EGF-like repeat and discoidin I-like domain-containing protein 3 isoform X1 (edil3a) in Danio rerio [A0A0R4IMA9]

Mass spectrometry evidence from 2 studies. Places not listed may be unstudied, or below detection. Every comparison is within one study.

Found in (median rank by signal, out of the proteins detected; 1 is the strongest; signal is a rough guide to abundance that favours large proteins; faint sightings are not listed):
* PAC2 cells | #4400 of 6400 (1 study)
* embryo | #5100 of 7700 (1 study)

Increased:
* day 14 (stationary phase) vs day 8 (exponential phase) — zebrafish PAC2 embryonic cell line cultured cells — 1.8-fold (n=4)
* day 28 (late stationary phase) vs day 4 (early exponential phase) — zebrafish PAC2 embryonic cell line cultured cells — 2.7-fold (n=3)
* day 18 (early stationary phase) vs day 7 (mid-exponential phase) — zebrafish PAC2 embryonic cell line cultured cells — 1.5-fold (n=3)